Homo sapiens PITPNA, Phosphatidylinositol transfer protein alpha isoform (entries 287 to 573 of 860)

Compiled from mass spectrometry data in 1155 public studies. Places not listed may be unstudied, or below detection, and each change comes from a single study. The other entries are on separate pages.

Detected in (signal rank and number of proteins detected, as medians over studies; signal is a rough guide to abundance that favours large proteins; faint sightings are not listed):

Ishikawa cells [#1700 of 5400 (2 studies, 1500 to 1900)]
Huh1 cells [#1800 of 5900 (2 studies, 1600 to 2000)]
A549 cells [#1900 of 6300 (26 studies, middle half 1400 to 2400)]
ovarian clear cell carcinoma cells [#1800 of 6100 (1 study)]
stem cell-derived islets [#1600 of 4700 (1 study)]
pancreatic islets [#1600 of 4700 (3 studies, 1500 to 2400)]
SH-SY5Y cells [#2000 of 7500 (13 studies, middle half 1800 to 2300)]
oral squamous cell carcinoma [#1600 of 4600 (1 study)]
enteroids [#1900 of 6300 (1 study)]
differentiated SH-SY5Y cells [#860 of 1300 (1 study)]
HPAC cells [#1900 of 6100 (1 study)]
MCF-7 cells [#1800 of 5600 (24 studies, middle half 1300 to 2000)]
medulloblastoma [#2100 of 7700 (2 studies, 1700 to 2500)]
BJ-5ta cells [#1900 of 6400 (1 study)]
KYSE-270 cells [#2200 of 8300 (1 study)]
HEK293 Flp-In cells [#2200 of 8400 (1 study)]
GP2d cells [#1900 of 6200 (1 study)]
SK-MEL-28 cells [#2000 of 7000 (2 studies)]
hTERT RPE-1 cells [#2000 of 7100 (3 studies, 1200 to 2300)]
liver [#1600 of 4800 (18 studies, middle half 1400 to 2000)]
organotypic epidermis [#2000 of 6700 (1 study)]
tonsil [#1700 of 5000 (1 study)]
1321N1 cells [#2500 of 11000 (1 study)]
astrocytes (Homo sapiens with Severe acute respiratory syndrome coronavirus 2) [#1800 of 5600 (1 study)]
thrombus [#1000 of 1800 (2 studies, 630 to 1400)]
pelvis [#1800 of 5400 (1 study)]
neutrophils [#1300 of 2900 (5 studies, 440 to 1500)]
EA.hy926 cells [#2100 of 7900 (2 studies, 2100 to 2200)]
AGS cells [#1800 of 5300 (3 studies, 1600 to 2600)]
RKO cells [#1900 of 5900 (7 studies, 1100 to 2300)]
HFF-1 cells (Homo sapiens with Monkeypox virus) [#1300 of 3000 (1 study)]
RPE1 cells [#1500 of 3800 (4 studies, 790 to 1800)]
HepaRG cells [#1200 of 2400 (1 study)]
QH cells [#1400 of 3500 (1 study)]
dermal microvascular endothelial cells [#2000 of 6700 (2 studies, 1200 to 2800)]
coronary artery smooth muscle cells [#1500 of 3600 (2 studies, 1200 to 1700)]
left atrium [#1800 of 5300 (1 study)]
iPSC-derived cardiomyocytes [#1900 of 6100 (6 studies, 940 to 2900)]
stem cell-derived cerebral organoids [#1800 of 5600 (1 study)]
pelvis bone marrow [#1800 of 5500 (1 study)]
intestinal epithelial cell monolayers [#1800 of 5500 (1 study)]
A431/CCKBR cells [#1500 of 3500 (1 study)]
1BR3-hTERT cells [#2100 of 7400 (1 study)]
metastatic pancreatic ductal adenocarcinoma tumor [#2100 of 7000 (1 study)]
olfactory mucosa [#1400 of 3300 (1 study)]
renal proximal tubular epithelial cells [#2200 of 7500 (1 study)]
SK-HEP-1 cells [#1500 of 3600 (1 study)]
carotid artery [#1200 of 2200 (1 study)]
infrarenal aorta [#1200 of 2300 (1 study)]
ocular surface [#1000 of 1600 (1 study)]
sputum [#1100 of 1900 (2 studies, 1000 to 1200)]
monocytes [#1400 of 3000 (3 studies, 1300 to 1500)]
femoral artery [#1500 of 3600 (1 study)]
cytotrophoblast progenitor cells [#1400 of 2900 (1 study)]
thyroid gland [#1600 of 4100 (2 studies, 1000 to 2200)]
jejunal mucosa [#2000 of 6400 (1 study)]
PC-3 cells [#2100 of 6600 (8 studies, middle half 1800 to 2200)]
gastric cancer cell lines [#2200 of 7500 (1 study)]
HEK293T cells [#1900 of 5500 (39 studies, middle half 1400 to 2200)]
AC16 cells [#2000 of 6500 (2 studies, 1700 to 2400)]
Huh7 cells (Homo sapiens with Severe acute respiratory syndrome coronavirus 2) [#2000 of 5900 (2 studies, 1100 to 2800)]
MDA-MB-231 cells [#1900 of 5600 (25 studies, middle half 1500 to 2300)]
HCT116 cells [#1900 of 5700 (29 studies, middle half 1800 to 2300)]
myoblasts [#1500 of 3400 (1 study)]
C-28/I2 cells [#1600 of 3800 (1 study)]
kidney cortex [#1700 of 4600 (2 studies, 1700 to 1800)]
SK-BR-3 cells [#1900 of 5600 (3 studies, 1700 to 4000)]
ovary [#1500 of 3600 (2 studies, 1300 to 1700)]
left ventricle [#1800 of 5000 (5 studies, 1600 to 2400)]
podocytes [#1300 of 2700 (2 studies, 1100 to 1600)]
JSQ-3 cells [#1500 of 3300 (1 study)]
bronchial epithelial cells [#1800 of 4600 (2 studies, 1300 to 2200)]
MNT-1 cells [#2000 of 5800 (2 studies, 1500 to 2400)]
Purkinje cells [#1500 of 3400 (1 study)]
cardiac organoids [#1900 of 5200 (2 studies)]
U1 cells (Homo sapiens with Human immunodeficiency virus 1) [#2100 of 6400 (1 study)]
astrocytes (Homo sapiens with Human immunodeficiency virus 1 with Severe acute respiratory syndrome coronavirus 2) [#2000 of 5600 (1 study)]
BT-474 cells [#2000 of 5800 (4 studies, 1300 to 3100)]
bone marrow mesenchymal stem cells [#2000 of 5500 (2 studies, 1700 to 2300)]
urothelial cells (Homo sapiens with BK polyomavirus) [#2300 of 7500 (1 study)]
ALL-SIL cells [#1500 of 3300 (1 study)]
monocytes (Homo sapiens with Zika virus) [#1400 of 2800 (1 study)]
pericytes [#2100 of 6500 (1 study)]
HMEC-1 cells [#1500 of 3300 (1 study)]
renal proximal tubular epithelial cells (Homo sapiens with BK polyomavirus) [#2300 of 7500 (1 study)]
skeletal muscle myotubes [#1600 of 3400 (2 studies, 1400 to 1800)]
cortical plate [#1400 of 2600 (1 study)]
fibroblasts [#2000 of 5700 (4 studies, 980 to 2600)]
colon [#1800 of 4400 (7 studies, 990 to 2300)]
urothelial cells [#2300 of 7500 (1 study)]
uterine fluid [#1300 of 2400 (1 study)]
OPM-2 cells [#2400 of 8100 (1 study)]
SU.86.86 cells [#2400 of 7900 (1 study)]
HAP1 cells [#2300 of 7100 (11 studies, middle half 1500 to 2800)]
MKL-1 cells (Homo sapiens with Merkel cell polyomavirus) [#1700 of 3900 (1 study)]
trophoblast stem cells [#2000 of 5200 (2 studies, 1500 to 2400)]
myoblasts (Homo sapiens with Zika virus) [#1600 of 3300 (1 study)]
keratinocytes [#1700 of 4100 (6 studies, 1100 to 2500)]
glomerulus [#1200 of 1800 (1 study)]
choroid plexus organoids [#2200 of 6300 (1 study)]
meninges [#1400 of 2800 (2 studies, 760 to 2100)]
iPSC-derived endothelial cells [#2200 of 6700 (1 study)]
hTERT-BJ-5ta fibroblasts [#1300 of 2300 (1 study)]
mobilized peripheral blood CD34+ cells [#2500 of 8300 (1 study)]
leukemic stem/progenitor cells [#2400 of 7800 (1 study)]
A549-ACE2 cells [#2100 of 5700 (3 studies, 2100 to 2200)]
stem cell-derived cardiomyocyte aggregates [#1700 of 4000 (1 study)]
LS1034 cells [#2400 of 7900 (1 study)]
skin fibroblasts [#1800 of 4300 (8 studies, middle half 1600 to 2000)]
RC-K8 cells [#2400 of 7800 (1 study)]
SCC61 cells [#1600 of 3300 (1 study)]
frontal lobe [#1500 of 3000 (1 study)]
ChiPS4 cells [#1700 of 3900 (1 study)]
A549-ACE2 cells (Homo sapiens with Severe acute respiratory syndrome coronavirus 2) [#2100 of 5700 (3 studies, 1900 to 2200)]
NT2-D1 cells [#1900 of 4800 (1 study)]
A549-ACE2 cells (Homo sapiens with Severe acute respiratory syndrome-related coronavirus) [#2100 of 5700 (1 study)]
lymphoma cell lines [#2700 of 9100 (1 study)]
liver spheroids [#2100 of 5900 (1 study)]
colorectal tumor [#2000 of 5100 (4 studies, 1800 to 3500)]
WaGa cells (Homo sapiens with Merkel cell polyomavirus) [#1800 of 4200 (1 study)]
iPSC-derived cardioids [#1900 of 4600 (1 study)]
colon mucosa [#1800 of 4200 (3 studies, 1400 to 1900)]
nasal mucosa [#1800 of 4000 (1 study)]
cultured breast cell line [#2300 of 6900 (1 study)]
MIA PaCa-2 cells [#2200 of 6100 (9 studies, middle half 1900 to 2900)]
low-density neutrophils [#1600 of 3100 (1 study)]
SK-OV-3 cells [#1900 of 4400 (2 studies, 1600 to 2100)]
pancreas [#2200 of 6400 (3 studies, 1700 to 4100)]
brainstem organoids [#1500 of 3000 (1 study)]
ABC-1 cells [#1600 of 3300 (1 study)]
HEK293 cells [#2300 of 6400 (41 studies, middle half 1700 to 2600)]
iPSC-derived macrophages [#1900 of 4500 (4 studies, 1100 to 2100)]
jejunal enteroids [#2300 of 6700 (1 study)]
KARPAS-45 cells [#1600 of 3400 (1 study)]
A375R cells [#2100 of 5600 (1 study)]
NCI-H929 cells [#2600 of 8500 (1 study)]
Ewing sarcoma xenograft tumors (Homo sapiens with Mus musculus) [#2100 of 5600 (1 study)]
B-ALL cells [#1200 of 1800 (1 study)]
imBMEP-A cells [#1700 of 3500 (1 study)]
cardiac fibroblasts [#1600 of 3200 (2 studies, 1500 to 1700)]
SK-MEL-2 cells [#2300 of 6600 (1 study)]
skull bone marrow [#1900 of 4300 (1 study)]
HSB-2 cells [#1600 of 3300 (1 study)]
QBI-293 cells [#2400 of 7000 (1 study)]
KBM-7 cells [#2500 of 7500 (1 study)]
lung adenocarcinoma cells [#2400 of 7100 (2 studies, 2200 to 2600)]
adipocytes [#1700 of 3700 (2 studies, 1600 to 1900)]
exocrine pancreas parenchyma [#2200 of 5900 (1 study)]
P12-ICHIKAWA cells [#1700 of 3300 (1 study)]
granulosa cells [#2000 of 4600 (3 studies, 1600 to 2900)]
right ventricle myocardium [#1500 of 2600 (1 study)]
mural thrombus [#1200 of 1700 (1 study)]
pancreatic tumor stroma [#1300 of 1900 (1 study)]
T47D cells [#1900 of 4300 (8 studies, middle half 1500 to 2200)]
OCI-AML5 cells [#2200 of 5900 (1 study)]
DKFZ-BT66 cells [#2200 of 5700 (1 study)]
OMM2.5 cells [#1700 of 3400 (1 study)]
NCI-H23 cells [#2300 of 6100 (2 studies, 2100 to 2500)]
Ramos cells [#2200 of 5500 (4 studies, 1900 to 2400)]
H4 neuroglioma cells [#1700 of 3500 (1 study)]
heart [#1600 of 3100 (4 studies, 1000 to 3100)]
hepatocyte spheroids [#1700 of 3400 (2 studies, 1400 to 2000)]
bone marrow plasma cells [#2100 of 4900 (2 studies, 2000 to 2100)]
embryonic stem cells [#2600 of 8100 (4 studies, 1500 to 4200)]
heart left ventricle [#1900 of 4300 (4 studies, 1200 to 2100)]
PeTa cells [#1800 of 3700 (1 study)]
glioblastoma primary cells [#1700 of 3200 (1 study)]
primary hepatocytes [#2200 of 5400 (2 studies, 1600 to 2700)]
tumor pericytes [#2200 of 5600 (1 study)]
HCA2 fibroblasts [#1300 of 2000 (1 study)]
diffuse intrinsic pontine glioma cells [#1800 of 3800 (1 study)]
platelets [#1700 of 3500 (4 studies, 1000 to 2800)]
motor cortex [#1600 of 3000 (1 study)]
visceral adipose tissue [#1400 of 2400 (2 studies, 1400 to 1500)]
SGBS preadipocytes [#1500 of 2600 (1 study)]
MCF10A cells [#2200 of 5600 (7 studies, 1500 to 2700)]
WI-38 cells [#1500 of 2500 (1 study)]
pericytes (Homo sapiens with Human immunodeficiency virus 1 with Severe acute respiratory syndrome coronavirus 2) [#2400 of 6500 (1 study)]
dermal fibroblasts [#2200 of 5300 (10 studies, middle half 1600 to 2600)]
THP-1 macrophages [#2200 of 5500 (5 studies, 1700 to 3300)]
bone marrow mesenchymal progenitor cells [#1800 of 3500 (1 study)]
fibroblasts (Homo sapiens with Human betaherpesvirus 5) [#2500 of 6900 (1 study)]
exocrine pancreas [#2300 of 5800 (2 studies, 2000 to 2500)]
honeycomb cyst airway [#1800 of 3500 (1 study)]
LS180 cells [#3100 of 11000 (1 study)]
hepatic progenitor cells [#1700 of 3400 (1 study)]
left ventricle myocardium [#1600 of 2700 (2 studies, 1400 to 1700)]
meibomian gland carcinoma cells [#1800 of 3800 (1 study)]
monocyte-derived dendritic cells [#1400 of 2100 (1 study)]
gingival fibroblasts (Homo sapiens with Human alphaherpesvirus 1) [#2200 of 5200 (1 study)]
CCRF-CEM cells [#1800 of 3600 (1 study)]
MV4-11 cells [#2400 of 6300 (6 studies, 1600 to 4000)]
glioma stem cells [#2800 of 8500 (2 studies, 2100 to 3500)]
thyroid [#1300 of 1900 (1 study)]
kidney organoids [#1900 of 3800 (2 studies, 1800 to 1900)]
kidney [#1900 of 3900 (5 studies, 1500 to 2900)]
EBC-1 cells [#2500 of 7100 (1 study)]
N/TERT keratinocytes [#2100 of 4700 (1 study)]
PANC-1 cells [#2500 of 6600 (5 studies, 980 to 3000)]
skin-derived mast cells [#1900 of 4100 (1 study)]
colon organoids [#2200 of 5400 (2 studies, 1700 to 2700)]
MDA-MB-468 cells [#2400 of 6200 (4 studies, 2000 to 3500)]
ovarian carcinoma [#2000 of 4400 (1 study)]
spleen [#1700 of 3200 (1 study)]
lymph node [#1400 of 2000 (1 study)]
A1847 cells [#2000 of 4400 (1 study)]
Hs 578T cells [#2300 of 5600 (2 studies, 1400 to 3200)]
cancer-associated fibroblasts [#2500 of 6700 (2 studies, 2400 to 2700)]
SK-N-BE(2)-C cells [#2100 of 4700 (1 study)]
NCI-H1650 cells [#1800 of 3300 (1 study)]
TIG-3 cells [#2500 of 6700 (1 study)]
colon submucosa/wall [#1700 of 3000 (1 study)]
myocardium [#1700 of 2800 (1 study)]
U2OS cells [#2500 of 6400 (15 studies, middle half 1900 to 2700)]
HFF-1 cells [#2100 of 4700 (4 studies, 1400 to 2800)]
skeletal muscle [#1700 of 2900 (4 studies, 1200 to 1900)]
PEER cells [#1800 of 3400 (1 study)]
NBL-S cells [#1900 of 3900 (1 study)]
transplanted colon organoids [#2100 of 4700 (1 study)]
vertebra bone marrow [#2300 of 5400 (1 study)]
LP-1 cells [#2800 of 8100 (1 study)]
sonicate fluid [#1600 of 2700 (1 study)]
SD-1 cells [#2400 of 5700 (1 study)]
Huh7 cells [#2700 of 7300 (10 studies, middle half 1900 to 3700)]
JeKo-1 cells [#2300 of 5500 (1 study)]
glioblastoma stem cells [#1800 of 3400 (1 study)]
BeWo b30 cells [#2000 of 4000 (1 study)]
valve interstitial cells [#2800 of 7600 (1 study)]
NCI-H292 cells [#2500 of 6000 (1 study)]
Burkitt lymphoma tumor [#2200 of 4900 (1 study)]
urothelial tumoroids [#2000 of 3800 (1 study)]
THP-1 macrophages (Homo sapiens with Vaccinia virus) [#2700 of 7200 (1 study)]
DLD-1 cells [#2400 of 5600 (6 studies, 1600 to 3900)]
breast tumor [#2200 of 4600 (5 studies, 1300 to 2700)]
IMR-32 cells [#1800 of 3200 (1 study)]
skull [#2100 of 4200 (2 studies, 1800 to 2400)]
U937 cells [#2400 of 5400 (6 studies, 1600 to 3200)]
H1299 cells [#2800 of 7300 (3 studies, 740 to 3800)]
patient-derived tumoroids [#2600 of 6600 (1 study)]
H460 cells [#2600 of 6500 (1 study)]
JHOC-5 cells [#2700 of 6900 (2 studies, 2000 to 3300)]
hepatocytes [#2100 of 4300 (6 studies, 1700 to 3400)]
T cells [#2100 of 4200 (6 studies, 1100 to 2400)]
induced pluripotent stem cells [#2900 of 7700 (14 studies, middle half 2300 to 3500)]
Calu-3 cells (Homo sapiens with Severe acute respiratory syndrome coronavirus 2) [#2800 of 7400 (3 studies, 2000 to 3300)]
chronic lymphocytic leukemia cells [#2000 of 3800 (3 studies, 1500 to 2100)]
fibroblastic foci [#1700 of 2700 (1 study)]
iPSC-derived astrocytes [#2700 of 6800 (4 studies, 1100 to 4200)]
pericytes (Homo sapiens with Severe acute respiratory syndrome coronavirus 2) [#2600 of 6500 (1 study)]
HMy2.C1R cells [#2900 of 7700 (1 study)]
thymus [#1800 of 3100 (1 study)]
adrenal gland [#2600 of 6300 (3 studies, 1700 to 2700)]
SW48 cells [#1900 of 3400 (1 study)]
vertebra [#2500 of 5700 (1 study)]
MDA-MB-231-LM2 cells [#2400 of 5600 (1 study)]
SW1463 cells [#3000 of 8600 (1 study)]
BxPC-3 cells [#1900 of 3400 (2 studies)]
T-REx-293 cells [#2800 of 7100 (2 studies, 2000 to 3600)]
trophectoderm-like cells [#3100 of 8600 (1 study)]
SW480 and SW620 cells [#2000 of 3700 (1 study)]
RS4;11 cells [#2500 of 5800 (1 study)]
myospheres [#1600 of 2500 (1 study)]
anus [#1700 of 2600 (1 study)]
SCaBER cells [#2400 of 5400 (1 study)]
brown adipocytes [#1800 of 3100 (1 study)]
LUHMES cells [#2300 of 4700 (2 studies, 850 to 3700)]
cancer cell lines [#2800 of 6900 (2 studies, 2500 to 3000)]
SNU-423 cells [#2700 of 6600 (1 study)]
ML-2 cells [#2500 of 5800 (1 study)]
NLF cells [#2000 of 3600 (1 study)]
hematopoietic stem cells [#2000 of 3500 (1 study)]
NCI-H2030 cells [#2500 of 5600 (2 studies, 2400 to 2600)]
EGI-1 cells [#2500 of 5800 (1 study)]
GSC456 glioblastoma stem cells [#2800 of 7000 (1 study)]
HL-60 cells [#2500 of 5500 (4 studies, 1200 to 3700)]
mitral valve [#1800 of 3000 (1 study)]
SupT1 cells [#1600 of 2300 (1 study)]
THP-1 cells (Homo sapiens with Semliki Forest virus) [#2400 of 4900 (1 study)]
pluripotent stem cells [#2500 of 5600 (1 study)]
ACH-3P cells [#1700 of 2600 (1 study)]
LOUCY cells [#2000 of 3600 (1 study)]
neural stem cell spheroids [#1700 of 2600 (1 study)]
MM.1S cells [#2500 of 5400 (7 studies, 1100 to 3600)]
OCI cells [#1800 of 2900 (1 study)]
hepatic stellate cells [#2700 of 6400 (1 study)]
cholangiocytes [#3000 of 7500 (1 study)]
WPMY-1 cells [#1900 of 3100 (1 study)]